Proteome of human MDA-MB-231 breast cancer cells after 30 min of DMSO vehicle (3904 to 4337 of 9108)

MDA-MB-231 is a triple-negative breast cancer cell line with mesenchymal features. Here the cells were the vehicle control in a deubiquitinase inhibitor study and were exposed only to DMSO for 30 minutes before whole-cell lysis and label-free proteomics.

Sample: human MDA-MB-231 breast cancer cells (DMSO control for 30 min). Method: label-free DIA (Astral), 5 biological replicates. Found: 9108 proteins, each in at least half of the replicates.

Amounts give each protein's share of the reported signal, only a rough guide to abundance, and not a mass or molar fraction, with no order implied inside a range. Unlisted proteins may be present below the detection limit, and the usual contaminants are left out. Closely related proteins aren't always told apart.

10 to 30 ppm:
AAGAB [Q6PD74]; AARSD1 [Q9BTE6]; ABCB7 [O75027]; ABL1 [P00519]; ACSS1 [Q9NUB1]; AHR [P35869]; AIDA [Q96BJ3]; AKAP1 [Q92667]; AKAP10 [O43572]; ALG1 [Q9BT22]; ANAPC1 [Q9H1A4]; ANAPC10 [Q9UM13]; ANAPC2 [Q9UJX6]; ANKLE2 [Q86XL3]; ANKMY2 [Q8IV38]; ANKRD17 [O75179].
ANKRD50 [Q9ULJ7]; AP1G2 [O75843]; APOOL [Q6UXV4]; APPL2 [Q8NEU8]; ARAF [P10398]; ARHGEF6 [Q15052]; ARMC9 [Q7Z3E5]; ARMCX2 [Q7L311]; ASAP2 [O43150]; ASCC2 [Q9H1I8]; ASDURF [L0R819]; ASH2L [Q9UBL3]; ASPSCR1 [Q9BZE9]; ATE1 [O95260]; ATF6 [P18850]; ATG2A [Q2TAZ0].
ATXN7L3B [Q96GX2]; B3GLCT [Q6Y288]; BABAM2 [Q9NXR7]; BAG1 [Q99933]; BAK1 [Q16611]; BCKDHB [P21953]; BLOC1S5 [Q8TDH9]; BNIP1 [Q12981]; BOLA3 [Q53S33]; BRD3 [Q15059]; BRD9 [Q9H8M2]; BRI3BP [Q8WY22]; BSDC1 [Q9NW68]; BTAF1 [O14981]; BTN2A1 [Q7KYR7]; BUB1B [O60566].
C19orf12 [Q9NSK7]; C19orf53 [Q9UNZ5]; C1D [Q13901]; C2orf49 [Q9BVC5]; C5orf22 [Q49AR2]; C6orf120 [Q7Z4R8]; C7orf25 [Q9BPX7]; C8orf82 [Q6P1X6]; CAMK2G [Q13555]; CCDC32 [Q9BV29]; CDC34 [P49427]; CDCA8 [Q53HL2]; CDK12 [Q9NYV4]; CDK2AP1 [O14519]; CDK4 [P11802]; CDYL [Q9Y232].
CEMIP [Q8WUJ3]; CENPV [Q7Z7K6]; CEP43 [O95684]; CGGBP1 [Q9UFW8]; CHCHD6 [Q9BRQ6]; CHD2 [O14647]; CHEK1 [O14757]; CHMP1B [Q7LBR1]; CHUK [O15111]; CIC [Q96RK0]; CIT [O14578]; CMC2 [Q9NRP2]; COG3 [Q96JB2]; COG5 [Q9UP83]; COG6 [Q9Y2V7]; COG7 [P83436].
COG8 [Q96MW5]; COX6B1 [P14854]; CPNE8 [Q86YQ8]; CSF1 [P09603]; CSNK1E [P49674]; CTNNBIP1 [Q9NSA3]; CWC22 [Q9HCG8]; CYFIP2 [Q96F07]; DAB2IP [Q5VWQ8]; DAPK3 [O43293]; DCXR [Q7Z4W1]; DGLUCY [Q7Z3D6]; DHRS11 [Q6UWP2]; DHX57 [Q6P158]; DICER1 [Q9UPY3]; DNM1 [Q05193].
DNTTIP1 [Q9H147]; DOCK5 [Q9H7D0]; EFL1 [Q7Z2Z2]; EIF2AK4 [Q9P2K8]; ELOVL5 [Q9NYP7]; ELP2 [Q6IA86]; ELP4 [Q96EB1]; ELP5 [Q8TE02]; EMC10 [Q5UCC4]; EML3 [Q32P44]; EP300 [Q09472]; EPG5 [Q9HCE0]; EPHB2 [P29323]; ERCC3 [P19447]; ESF1 [Q9H501]; ETS1 [P14921].
EVI2B [P34910]; EVI5 [O60447]; EXOSC3 [Q9NQT5]; FAM111A [Q96PZ2]; FAM177A1 [Q8N128]; FAM193A [P78312]; FAM32A [Q9Y421]; FBXL15 [Q9H469]; FCGRT [P55899]; FDX2 [Q6P4F2]; FKBP15 [Q5T1M5]; FLAD1 [Q8NFF5]; FNDC3B [Q53EP0]; FNTB [P49356]; GCDH [Q92947]; GCNT2 [Q8N0V5].
GGA2 [Q9UJY4]; GINS4 [Q9BRT9]; GLIPR2 [Q9H4G4]; GMPR [P36959]; GNPAT [O15228]; GOLT1B [Q9Y3E0]; GOSR1 [O95249]; GPALPP1 [Q8IXQ4]; GPAT3 [Q53EU6]; GPC1 [P35052]; GPHN [Q9NQX3]; GPRC5A [Q8NFJ5]; GRK2 [P25098]; GSTT1 [P30711]; GTF2E1 [P29083]; GTPBP6 [O43824].
HAUS6 [Q7Z4H7]; HDAC6 [Q9UBN7]; HEATR3 [Q7Z4Q2]; HEG1 [Q9ULI3]; HGFAC [Q04756]; HMG20A [Q9NP66]; HSD17B7 [P56937]; HSDL1 [Q3SXM5]; HTT [P42858]; IFT20 [Q8IY31]; IL6ST [P40189]; IMP3 [Q9NV31]; INCENP [Q9NQS7]; IRF2 [P14316]; ITSN1 [Q15811]; JUND [P17535].
KANK2 [Q63ZY3]; KCTD5 [Q9NXV2]; KIAA1671 [Q9BY89]; KIF13B [Q9NQT8]; KNTC1 [P50748]; KYAT1 [Q16773]; LAMB3 [Q13751]; LAMTOR2 [Q9Y2Q5]; LAMTOR4 [Q0VGL1]; LARS2 [Q15031]; LCMT1 [Q9UIC8]; LDLRAP1 [Q5SW96]; LIG3 [P49916]; LRP10 [Q7Z4F1]; LRRC1 [Q9BTT6]; LRRC42 [Q9Y546].
LTN1 [O94822]; LYRM7 [Q5U5X0]; MALT1 [Q9UDY8]; MAN2A2 [P49641]; MAP2 [P11137]; MAPRE3 [Q9UPY8]; MCAT [Q8IVS2]; MED10 [Q9BTT4]; MED14 [O60244]; MED18 [Q9BUE0]; MED19 [A0JLT2]; MED20 [Q9H944]; MED27 [Q6P2C8]; MED29 [Q9NX70]; METTL2B [Q6P1Q9]; METTL3 [Q86U44].
MFSD1 [Q9H3U5]; MGAT1 [P26572]; MICU1 [Q9BPX6]; MIDEAS [Q6PJG2]; MIER1 [Q8N108]; MIS12 [Q9H081]; MITD1 [Q8WV92]; MLF2 [Q15773]; MLYCD [O95822]; MOB4 [Q9Y3A3]; MOSPD2 [Q8NHP6]; MPG [P29372]; MPHOSPH8 [Q99549]; MROH1 [Q8NDA8]; MRPL18 [Q9H0U6]; MRPL22 [Q9NWU5].
MRPL35 [Q9NZE8]; MSRB2 [Q9Y3D2]; MT-CYB [P00156]; MT-ND1 [P03886]; MTMR12 [Q9C0I1]; NACC1 [Q96RE7]; NADK2 [Q4G0N4]; NANP [Q8TBE9]; NAPRT [Q6XQN6]; NAT1 [P18440]; NCAPD3 [P42695]; NCAPG2 [Q86XI2]; NCBP3 [Q53F19]; NDC1 [Q9BTX1]; NDUFA11 [Q86Y39]; NDUFA3 [O95167].
NDUFAF3 [Q9BU61]; NFYB [P25208]; NMRAL1 [Q9HBL8]; NOMO2/NOMO3 [Q5JPE7]; NR2C2AP [Q86WQ0]; NSL1 [Q96IY1]; NT5C [Q8TCD5]; NT5C3B [Q969T7]; NTAQ1 [Q96HA8]; NUDT16 [Q96DE0]; NUDT3 [O95989]; ODR4 [Q5SWX8]; ORC2 [Q13416]; ORC4 [O43929]; OSBPL10 [Q9BXB5]; OSBPL6 [Q9BZF3].
PAK4 [O96013]; PALS2 [Q9NZW5]; PANK4 [Q9NVE7]; PARP10 [Q53GL7]; PARP14 [Q460N5]; PCBD2 [Q9H0N5]; PCLAF [Q15004]; PDIA5 [Q14554]; PDLIM2 [Q96JY6]; PEG10 [Q86TG7]; PI4KA [P42356]; PI4KB [Q9UBF8]; PIK3C2A [O00443]; PIK3C3 [Q8NEB9]; PIP4K2B [P78356]; PLAAT3 [P53816].
PLBD2 [Q8NHP8]; PLD1 [Q13393]; PLEKHA2 [Q9HB19]; PNKP [Q96T60]; POLA1 [P09884]; POLE4 [Q9NR33]; POM121C [A8CG34]; PPIP5K2 [O43314]; PPOX [P50336]; PPP1R12C [Q9BZL4]; PPP1R37 [O75864]; PPP2R5B [Q15173]; PPP3CB [P16298]; PPP6R2 [O75170]; PRPF38A [Q8NAV1]; PTBP3 [O95758].
PTPN6 [P29350]; PTPRA [P18433]; PUDP [Q08623]; PUS1 [Q9Y606]; QPCTL [Q9NXS2]; QSOX1 [O00391]; QTRT2 [Q9H974]; RAB11FIP1 [Q6WKZ4]; RAB4A [P20338]; RABEP2 [Q9H5N1]; RAF1 [P04049]; RAI1 [Q7Z5J4]; RALBP1 [Q15311]; RAMAC [Q9BTL3]; RANGRF [Q9HD47]; RAP2C [Q9Y3L5].
RARS2 [Q5T160]; RASA2 [Q15283]; RBM26 [Q5T8P6]; RBM33 [Q96EV2]; RBM34 [P42696]; RBM41 [Q96IZ5]; RBM42 [Q9BTD8]; RBM6 [P78332]; RBMS1 [P29558]; RBMX2 [Q9Y388]; RCC1L [Q96I51]; RCN3 [Q96D15]; RCOR1 [Q9UKL0]; RELCH [Q9P260]; REPS2 [Q8NFH8]; RFK [Q969G6].
RHOT2 [Q8IXI1]; RIC8B [Q9NVN3]; RMDN3 [Q96TC7]; RMND5A [Q9H871]; RNF13 [O43567]; RNF14 [Q9UBS8]; RNF214 [Q8ND24]; RNF40 [O75150]; RNF7 [Q9UBF6]; RNMT [O43148]; RPGRIP1L [Q68CZ1]; RPP38 [P78345]; RPRD2 [Q5VT52]; RPTOR [Q8N122]; RSRC1 [Q96IZ7]; RTL8A [Q9BWD3].
RUFY2 [Q8WXA3]; SAMD9 [Q5K651]; SAP30 [O75446]; SAV1 [Q9H4B6]; SCAF4 [O95104]; SELENBP1 [Q13228]; SFXN4 [Q6P4A7]; SHCBP1 [Q8NEM2]; SHOC2 [Q9UQ13]; SIKE1 [Q9BRV8]; SKIC8 [Q9GZS3]; SLC12A4 [Q9UP95]; SLC17A5 [Q9NRA2]; SLC20A1 [Q8WUM9]; SLC25A46 [Q96AG3]; SLC39A1 [Q9NY26].
SLC39A9 [Q9NUM3]; SLC43A3 [Q8NBI5]; SLC44A1 [Q8WWI5]; SLC4A2 [P04920]; SLU7 [O95391]; SMAD2 [Q15796]; SMARCA2 [P51531]; SMARCB1 [Q12824]; SNTA1 [Q13424]; SNX18 [Q96RF0]; SNX24 [Q9Y343]; SORCS2 [Q96PQ0]; SP2 [Q02086]; SPAG5 [Q96R06]; SPG21 [Q9NZD8]; SPG7 [Q9UQ90].
SRBD1 [Q8N5C6]; SRPK2 [P78362]; STAMBPL1 [Q96FJ0]; STAP2 [Q9UGK3]; STX17 [P56962]; STX18 [Q9P2W9]; STX8 [Q9UNK0]; STXBP3 [O00186]; SUGP2 [Q8IX01]; SUZ12 [Q15022]; TAMM41 [Q96BW9]; TANC1 [Q9C0D5]; TARS2 [Q9BW92]; TCEAL4 [Q96EI5]; TDRD7 [Q8NHU6]; TECPR1 [Q7Z6L1].
TFB2M [Q9H5Q4]; THOC6 [Q86W42]; THOC7 [Q6I9Y2]; TIMP2 [P16035]; TKFC [Q3LXA3]; TLE5 [Q08117]; TMEM106B [Q9NUM4]; TMEM109 [Q9BVC6]; TMEM127 [O75204]; TMEM230 [Q96A57]; TMEM70 [Q9BUB7]; TMSB10 [P63313]; TMT1B [Q6UX53]; TNFRSF12A [Q9NP84]; TOMM5 [Q8N4H5]; TOX4 [O94842].
TRAPPC12 [Q8WVT3]; TRAPPC5 [Q8IUR0]; TRIM32 [Q13049]; TRMT1L [Q7Z2T5]; TRMT5 [Q32P41]; TRMT61A [Q96FX7]; TSPAN4 [O14817]; TTC5 [Q8N0Z6]; TXNRD2 [Q9NNW7]; TYMP [P19971]; UBAC1 [Q9BSL1]; UBASH3B [Q8TF42]; UBE2Q1 [Q7Z7E8]; UBFD1 [O14562]; UBR5 [O95071]; UCKL1 [Q9NWZ5].
UEVLD [Q8IX04]; USF2 [Q15853]; USP11 [P51784]; USP48 [Q86UV5]; VAMP4 [O75379]; VCPIP1 [Q96JH7]; VIRMA [Q69YN4]; VMA22 [Q96NT0]; VPS13A [Q96RL7]; VPS36 [Q86VN1]; VPS37B [Q9H9H4]; VPS50 [Q96JG6]; VTI1A [Q96AJ9]; WARS2 [Q9UGM6]; WASHC2A [Q641Q2]; WBP4 [O75554].
WDR89 [Q96FK6]; WIPF2 [Q8TF74]; WTAP [Q15007]; XIAP [P98170]; XPO6 [Q96QU8]; XRCC1 [P18887]; YME1L1 [Q96TA2]; YTHDF1 [Q9BYJ9]; ZBTB8OS [Q8IWT0]; ZC3H11A [O75152]; ZC3H18 [Q86VM9]; ZDHHC5 [Q9C0B5]; ZFP36L1 [Q07352]; ZFYVE19 [Q96K21]; ZFYVE21 [Q9BQ24]; ZNF593 [O00488].
ZSCAN18 [Q8TBC5]; ZWILCH [Q9H900].